Mus musculus Eml1 – Echinoderm microtubule-associated protein-like 1

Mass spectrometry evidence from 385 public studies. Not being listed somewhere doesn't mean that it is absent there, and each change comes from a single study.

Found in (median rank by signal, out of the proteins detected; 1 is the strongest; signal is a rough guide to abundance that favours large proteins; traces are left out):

* glomeruli [#360 of 9700 (1 study)]
* glomerular endothelial cells [#270 of 4000 (1 study)]
* thoracic aorta [#480 of 7900 (1 study)]
* forebrain [#490 of 7600 (1 study)]
* kidney glomerulus [#610 of 8800 (1 study)]
* liver sinusoidal endothelial cells [#550 of 6500 (1 study)]
* quadriceps muscle [#420 of 3100 (3 studies, 400 to 1200)]
* liver endothelial cells [#540 of 4100 (1 study)]
* muscle [#560 of 3500 (3 studies, 490 to 970)]
* dorsal root ganglion [#1000 of 7900 (3 studies, 450 to 1300)]
* peripheral nerve [#640 of 2900 (1 study)]
* diaphragm [#940 of 6100 (1 study)]
* thalamus [#1100 of 8800 (1 study)]
* right atrium [#910 of 5500 (2 studies, 720 to 1100)]
* left atrium [#920 of 5300 (2 studies, 750 to 1100)]
* extensor digitorum longus muscle [#750 of 3400 (2 studies, 600 to 900)]
* skeletal muscle [#750 of 3300 (15 studies, middle half 690 to 1000)]
* gastrocnemius muscle [#730 of 3100 (6 studies, 450 to 1100)]
* midbrain [#940 of 5100 (1 study)]
* aortic arch [#590 of 1900 (2 studies, 560 to 620)]
* aortic root [#660 of 2400 (1 study)]
* aorta [#820 of 3600 (5 studies, 630 to 900)]
* stomach [#1200 of 7700 (3 studies, 880 to 1500)]
* large intestine [#1200 of 7300 (1 study)]
* superior mesenteric artery [#690 of 2400 (1 study)]
* ventral tegmental area [#820 of 3200 (1 study)]
* cardiomyocytes [#910 of 3900 (2 studies, 670 to 1200)]
* rectus femoris muscle [#770 of 2700 (1 study)]
* right ventricle [#1000 of 4900 (3 studies, 870 to 1500)]
* cortical astrocytes [#1200 of 6500 (1 study)]
* sciatic nerve [#1100 of 5500 (6 studies, 480 to 1600)]
* fibroblasts [#1400 of 7900 (1 study)]
* lung fibroblasts [#1300 of 7100 (1 study)]
* C2C12 myotubes [#1200 of 5400 (2 studies, 860 to 1600)]
* lung [#1300 of 5700 (18 studies, middle half 1200 to 1600)]
* left ventricle [#1200 of 4800 (5 studies, 840 to 1700)]
* cortical GFP-negative cells [#1200 of 4700 (1 study)]
* spinal cord [#1000 of 3300 (5 studies, 500 to 1400)]
* inhibitory forebrain neurons [#1100 of 3800 (1 study)]
* glomerulus [#1200 of 4200 (5 studies, 960 to 2100)]
* flexor digitorum brevis muscle [#740 of 1700 (1 study)]
* hepatoma cells [#1700 of 8600 (1 study)]
* tenocytes [#1500 of 6200 (1 study)]
* forebrain excitatory neurons [#1300 of 4700 (1 study)]
* mesangial cells [#1100 of 3500 (1 study)]
* NCU10K cells [#1200 of 3600 (1 study)]
* tibialis anterior muscle [#870 of 2000 (3 studies, 810 to 1000)]
* embryo head [#1700 of 7400 (1 study)]
* intestinal smooth muscle [#620 of 960 (1 study)]
* heart [#1200 of 3800 (30 studies, middle half 970 to 1500)]
* muscle-tendon junction [#1200 of 3400 (1 study)]
* cecum [#1400 of 4200 (1 study)]
* heart left ventricle [#1100 of 2500 (6 studies, 340 to 1700)]
* corpus callosum [#1500 of 5100 (2 studies, 1300 to 1800)]
* brainstem [#1500 of 5000 (2 studies, 1300 to 1800)]
* ML-1 cells [#1800 of 7000 (1 study)]
* LLC cells [#1700 of 5500 (1 study)]
* brain endothelial cells [#1500 of 4300 (5 studies, 810 to 2600)]
* lung adenocarcinoma cells [#1700 of 5500 (1 study)]
* cerebellum [#1400 of 3600 (11 studies, middle half 1300 to 1700)]
* cerebral cortex [#1800 of 5600 (12 studies, middle half 1400 to 2400)]
* retinal progenitor cells [#1600 of 4700 (1 study)]
* colon (Mus musculus with Citrobacter rodentium) [#1700 of 4700 (1 study)]
* brain [#1800 of 5600 (35 studies, middle half 1400 to 2400)]
* cortical neurons [#1900 of 5800 (6 studies, 1200 to 2700)]
* colon [#1500 of 3400 (11 studies, middle half 1300 to 2000)]
* prefrontal cortex [#1900 of 5600 (4 studies, 1600 to 2300)]
* intestinal crypts [#1600 of 4100 (1 study)]
* olfactory bulb [#1600 of 3600 (3 studies, 1400 to 2300)]
* C2C12 myoblasts [#1100 of 1700 (1 study)]
* C2C12 cells [#2000 of 6100 (2 studies, 1900 to 2100)]
* Hepa 1-6 cells [#2100 of 6100 (2 studies, 2000 to 2100)]
* soleus muscle [#1800 of 4500 (6 studies, 550 to 2300)]
* neural retina [#2200 of 6200 (2 studies, 2100 to 2300)]
* cortical neurons (Mus musculus with West Nile virus) [#1900 of 4800 (1 study)]
* striatum [#2200 of 5700 (7 studies, 920 to 2700)]
* hypothalamus [#2200 of 6200 (6 studies, 1500 to 2900)]
* lung tumor [#2100 of 5500 (1 study)]
* triceps brachii muscle [#1300 of 2000 (1 study)]
* intestine [#2300 of 6000 (4 studies, 1100 to 3700)]
* primary neurons [#2900 of 9200 (1 study)]
* frontal cortex [#2200 of 5400 (2 studies, 1800 to 2700)]
* NIH-3T3 cells [#2300 of 5700 (5 studies, 1800 to 4400)]
* E0771 cells [#2400 of 6000 (1 study)]
* alveolar type 2 cells [#1900 of 3700 (1 study)]
* iKras PDAC cells [#2200 of 5100 (1 study)]
* skin fibroblasts [#2300 of 5400 (1 study)]
* pancreatic islets [#2700 of 7200 (4 studies, 2500 to 3700)]
* tendon [#2000 of 3600 (1 study)]
* nucleus accumbens [#2400 of 5400 (1 study)]
* cerebral microvessels [#1600 of 2300 (1 study)]
* heart infarct border zone [#1800 of 2900 (1 study)]
* MPC3 cells [#1700 of 2500 (1 study)]
* astrocytes [#2700 of 6800 (2 studies, 2500 to 3000)]
* hippocampus [#2400 of 5200 (25 studies, middle half 2000 to 2900)]
* somites [#2900 of 7500 (1 study)]
* small intestine [#2600 of 6000 (2 studies, 2300 to 3000)]
* paw skin [#2800 of 6900 (2 studies, 2700 to 3000)]
* cortical cultures [#2300 of 4200 (1 study)]
* Y1 cells [#2000 of 3400 (1 study)]
* neuroblastoma tumor [#3200 of 8200 (2 studies, 1800 to 4600)]
* nucleus pulposus [#2300 of 4300 (1 study)]
* podocytes [#2600 of 5500 (2 studies, 1100 to 4100)]
* Purkinje cells [#1800 of 2600 (1 study)]
* visceral adipose tissue [#2900 of 6400 (2 studies, 1600 to 4100)]
* pericytes [#2600 of 5000 (1 study)]
* retina [#2400 of 4500 (9 studies, middle half 1400 to 2600)]
* subcutaneous adipose tissue [#2900 of 6200 (2 studies, 1800 to 4000)]
* anterior presomitic mesoderm [#3200 of 7500 (1 study)]
* distal colon [#2900 of 6000 (1 study)]
* cortical cultures (Mus musculus with Human alphaherpesvirus 1) [#2400 of 4100 (1 study)]
* gonadal adipose tissue [#3000 of 6400 (1 study)]
* neocortex [#2700 of 5100 (1 study)]
* cortex [#2500 of 4200 (3 studies, 1500 to 2600)]
* KP-1 cells [#2300 of 3600 (1 study)]
* head [#2900 of 5800 (1 study)]
* jejunum [#3400 of 7600 (2 studies, 1900 to 4900)]
* brown adipose tissue [#2800 of 5300 (3 studies, 1500 to 3800)]
* gastric epithelial cells [#2600 of 4400 (1 study)]
* forepaw [#2300 of 3500 (1 study)]
* spleen [#3600 of 8100 (7 studies, 2100 to 4700)]
* pancreatic cancer cells [#3400 of 7100 (1 study)]
* embryonic fibroblasts [#3300 of 6800 (12 studies, middle half 2800 to 3700)]
* posterior presomitic mesoderm [#3500 of 7400 (1 study)]
* kidney [#3300 of 6300 (14 studies, middle half 2600 to 3900)]
* circle of Willis [#2600 of 4000 (1 study)]
* testis [#4100 of 9600 (2 studies, 3600 to 4500)]
* lung neutrophils [#2600 of 3800 (1 study)]
* ovary [#3500 of 6900 (2 studies, 2700 to 4300)]
* subcutaneous white adipose tissue [#3300 of 6100 (3 studies, 3300 to 4200)]
* cortico-hippocampal neurons [#2600 of 3800 (1 study)]
* hippocampal neurons [#3800 of 8000 (1 study)]
* proximal colon [#3300 of 5900 (1 study)]
* epididymal white adipose tissue [#3200 of 5500 (4 studies, 2700 to 4300)]
* gastruloids [#2900 of 4400 (1 study)]
* spinal cord neural stem cells [#3200 of 5400 (1 study)]
* LM3 cells [#3400 of 5800 (1 study)]
* bEnd.3 cells [#3300 of 5600 (1 study)]
* embryo [#3400 of 5700 (1 study)]
* calvarial osteoblasts [#3200 of 4800 (1 study)]
* microglia [#4100 of 7700 (2 studies, 3100 to 5000)]
* adipose tissue [#3800 of 6500 (1 study)]
* small cell lung cancer cells [#3500 of 5700 (1 study)]
* N9 microglia [#3700 of 6300 (1 study)]
* kidney tubules [#3800 of 6600 (1 study)]
* cardiac outflow tract [#3800 of 6200 (1 study)]
* NSC-34 cells [#3800 of 6300 (1 study)]
* B cells [#3700 of 6000 (1 study)]
* ileum [#3800 of 6100 (1 study)]
* MIN6 cells [#4600 of 8300 (1 study)]
* liver [#4300 of 7000 (15 studies, middle half 3200 to 4500)]
* mini-oocytes [#4100 of 6000 (1 study)]
* bone marrow [#4200 of 6200 (1 study)]
* CD8+ T cells [#4900 of 7700 (1 study)]
* mammary xenograft tumor (Homo sapiens with Mus musculus) [#5300 of 8100 (1 study)]
* colon epithelial cells [#5300 of 7700 (1 study)]

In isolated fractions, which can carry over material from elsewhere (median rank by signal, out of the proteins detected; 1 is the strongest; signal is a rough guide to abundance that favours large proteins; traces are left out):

* heart left ventricle, soluble fraction [#430 of 3800 (1 study)]
* gastrocnemius muscle, soluble fraction [#490 of 4300 (1 study)]
* brain and spinal cord, myelin [#770 of 4400 (1 study)]
* brain microvessels, microvascular fragments [#1200 of 9100 (1 study)]
* skeletal muscle, soluble fraction [#770 of 3100 (1 study)]
* heart, membranes [#1000 of 4900 (1 study)]
* small intestinal epithelial cells, cytosol [#1000 of 4900 (1 study)]
* retina photoreceptor segments, photoreceptor segments [#910 of 3000 (1 study)]
* spinal cord, insoluble fraction [#1100 of 3800 (1 study)]
* hippocampus, synaptosomes [#1300 of 5000 (1 study)]
* cerebral cortex, synaptoneurosomes [#1900 of 8600 (1 study)]
* lung, nuclear extract [#1800 of 7400 (1 study)]
* C2C12 cells, cytoplasm [#1800 of 6900 (1 study)]

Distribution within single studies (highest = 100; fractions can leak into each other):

* glomerular endothelial cells 100, mesangial cells 15, podocytes 12
* brain 100, kidney 37, liver 27
* cerebellum 100, cerebral cortex 55, hippocampus 50
* brain 100, kidney 38, liver 37
* skeletal muscle 100, stomach 79, heart 58, large intestine 53, down to bone marrow 8
* dorsal spinal cord 100, dorsal root ganglion 18, sciatic nerve 11, paw skin 5
* fractions of neural stem cells: cytosol 100, whole 58, nucleus 31
* cerebellum 100, tectum 90, olfactory bulb 76, striatum 76, down to hippocampus 47

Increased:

* 4 weeks vs 1 week of age — brain of C57BL/6J mice — 1.6x (n=9)
* sorafenib vs DMSO — C2C12 mouse myotubes — 2x (n=3)
* 8 weeks high-fat diet vs 8 weeks regular chow — epididymal visceral white adipose tissue of mice — quantified only in HFD 8 wk (n=5)
* Elp3 knockout vs control, both with 50 nM rapamycin — mouse EPP2 pancreatic cancer cells with doxycycline-induced Cas9 — 1.6x (n=5)
* 120 h vs 0 h — mouse embryonic stem cell-derived gastruloids — quantified only in 120 h (n=3)
* 96 h vs 0 h — mouse embryonic stem cell-derived gastruloids — quantified only in 96 h (n=3)
* young plasma sEV injection vs PBS injection — kidney of 21-month-old male C57BL/6J mice — 1.4x (n=4)
* hepatocyte-specific HyD-LIR-Venus expression (Alb-Cre) vs HyD-LIR flox/flox control without Cre — livers of 5-week-old HyD-LIR flox/flox mice — 1.7x
* CCl4 vs olive oil control — liver of male C57BL/6 mice — 1.5x (n=3)
* hepatocyte-specific Atg7 knockout vs control — cytoplasmic fraction of livers from 3-month-old C57BL/6 mice — 3.3x
* hepatocyte Atg7 knockout with p62 S351A vs control — cytoplasmic fraction of livers from 3-month-old C57BL/6 mice — 4.5x
* tirapazamine-resistant subline (kept in 5 µM tirapazamine) vs parental line — mouse MH22a hepatoma cells — 4.6x (n=3)
* P0 vs E17 — neocortex lysate of CD-1 mice — 1.7x (n=3)
* Mfn2 knockout vs control, at 8 weeks — YFP-high sorted Purkinje neurons of mice — 3.2x (n=3)

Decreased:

* high-fat diet vs normal chow diet — aorta arch of adult male Ldlr-/- mice — 1.5x (n=5)
* high-fat diet vs regular chow diet, 6 months — aorta of Ldlr-deficient mice — 2.3x (n=4)
* anti-CD40 + IL-4 (40 h) vs naive — B cells purified from lymph nodes of adult C57BL/6 mice — 3.4x (n=3)
* anti-IgM + anti-CD40 + IL-4 (40 h) vs naive — B cells purified from lymph nodes of adult C57BL/6 mice — 2.3x (n=3)
* anti-IgM + IL-4 (40 h) vs naive — B cells purified from lymph nodes of adult C57BL/6 mice — 3.5x (n=3)
* FOXO inhibitor vs none, both with L-carnitine under mTOR inhibitor for 5 days — single pre-implantation mouse embryos — quantified only in 5 d mTORi + carnitine (n=5)
* DSS colitis day 10 vs healthy — decellularized extracellular matrix of colon from mice — 1.9x (n=5)
* CYLD-deficient vs wild-type, day 3 of reprogramming — mouse embryonic fibroblasts and early iPSC colonies during reprogramming with Yamanaka factors — 1.9x (n=3)
* CYLD-deficient vs wild-type, day 4 of reprogramming — mouse embryonic fibroblasts and early iPSC colonies during reprogramming with Yamanaka factors — 2x (n=3)
* day 3 vs day 0 of reprogramming, wild-type — mouse embryonic fibroblasts and early iPSC colonies during reprogramming with Yamanaka factors — 1.7x (n=3)
* COX10 knockout vs wild type — gastrocnemius muscle of adult male mice — 2.6x (n=3)
* medium from Atg7 knockout adipocytes vs medium from wild type adipocytes, both on high-fat diet — medium conditioned for 24 h by gonadal white adipose tissue adipocytes from high-fat-diet-fed mice — 1.9x (n=4)
* Ssbp1 knockout vs control — ultrapure mitochondria isolated from hearts of 17-week-old mice — 1.9x (n=5)
* heterozygous Chchd10 mutant knock-in vs wild type — heart tissue of mice — 1.4x (n=4)
* 6-AN/Cys@ZIF-8 (24 h) vs untreated — mouse Hepa1-6 hepatoma cells — 1.9x (n=4)
* wild-type Citrobacter rodentium infection vs uninfected — intestinal epithelial cells isolated from the colon of mice — 2.2x (n=2)
* zygotene vs leptotene spermatocytes — sorted male germ cells from mouse testis — 2.4x (n=3)

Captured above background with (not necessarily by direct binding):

* IFT140 pull-down vs GFP control pull-down, in wild-type embryos — immunoprecipitates from E11.5 mouse embryos — 91x (n=6)
* IFT140 pull-down vs GFP control pull-down, in Wdr35 knockout embryos — immunoprecipitates from E11.5 mouse embryos — 67x (n=6)
* Advillin-Cre TurboID vs Cre-negative control, both given biotin water — streptavidin pull-downs from plantar paw skin of adult mice fed biotin water — quantified only in TurboID peripheral terminals (n=9)
* R3 peptide pull-down vs A3 control peptide pull-down — pull-downs with biotinylated peptides from sciatic nerve axoplasm of mice — quantified only in R3 peptide (n=3)
* R4 peptide pull-down vs N4 control peptide pull-down — pull-downs with biotinylated peptides from sciatic nerve axoplasm of mice — 16x (n=3)
* B2 SINE 5' fragment RNA pull-down vs biotin-only pull-down — sciatic nerve axoplasm of mice, pulled down with biotinylated RNA — 2.9x (n=3)

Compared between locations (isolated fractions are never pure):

* brain capillary fraction vs whole brain lysate — Mus musculus — 2.2x lower (n=4)
* isolated brain endothelial cells vs full brain tissue — Mus musculus — 1.6x higher (n=4)
* cerebellum vs frontal cortex — Mus musculus — 1.5x higher (n=8)
* GFP-positive interneurons vs GFP-negative cells, both sham — Mus musculus — 2.9x higher (n=6)
* distal vs proximal colon epithelium — Mus musculus — 1.5x higher (n=4)
* dorsal spinal cord vs dorsal root ganglia — Mus musculus — 5.7x higher (n=6)
* GFP-positive vs reporter-negative cells — FACS-sorted cells from mouse embryonic stem cell-derived gastruloids — 1.9x lower (n=3)
* RFP-positive vs reporter-negative cells — FACS-sorted cells from mouse embryonic stem cell-derived gastruloids — 1.8x lower (n=3)
* hippocampus vs cerebral cortex — Mus musculus — 1.8x lower (n=16)
* kidney vs brain — Mus musculus — 2.7x lower (n=2)
* kidney vs liver, ZT4 — Mus musculus nuclear extract — 2.4x lower (n=3)
* liver vs brain — Mus musculus — 3.7x lower (n=2)
* liver vs brain — Mus musculus — 2.8x lower (n=2)
* lung vs liver, ZT10 — Mus musculus nuclear extract — 8.6x higher (n=3)
* mesangial cells vs endothelial cells — Mus musculus — 5.9x lower (n=5)
* nucleus vs cytosol — mouse neural stem cells — 2.6x lower (n=4)
* podocytes vs endothelial cells — Mus musculus — 6.9x lower (n=5)
* outer nuclear layer vs photoreceptor segments, in control mice — Mus musculus — 1.7x lower (n=6)
* tendon vs central muscle — soleus muscle of mice, dissected into parts — 2x lower (n=4)

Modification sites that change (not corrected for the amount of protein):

* S139 phosphorylation (Q05BC3): 32 °C vs 37 °C, both in 350 mOsm/l medium — quiescent primary lung fibroblasts from mice, grown to confluence in culture — 2.4x lower (n=2)
* S146 phosphorylation (Q05BC3): 4OHT induction of cRAF-ErT2 (2 h) vs non-induced, both with DMSO — Erk1-knockout, Erk2-null mouse embryonic stem cells expressing analogue-sensitive Erk2 Q103A and inducible cRAF-ErT2 — 2.2x higher (n=3)
* S146 phosphorylation (Q05BC3): norepinephrine (30 min) vs untreated — isolated pancreatic islets of mice — 1.4x lower (n=3)
* S147 phosphorylation (Q05BC3): norepinephrine (30 min) vs untreated — isolated pancreatic islets of mice — 1.4x lower (n=3)
* S159 phosphorylation (Q05BC3): ErbB2 knock-in with ERRα knockout vs wild type — hearts of 15-week-old male FVB mice — quantified only in KI:KO (n=5)
* Y185 phosphotyrosine (Q05BC3): Fgfr2 lacking exon 18 vs full-length Fgfr2 — mouse NMuMG mammary epithelial cells stably expressing the indicated construct — 1.5x higher (n=3)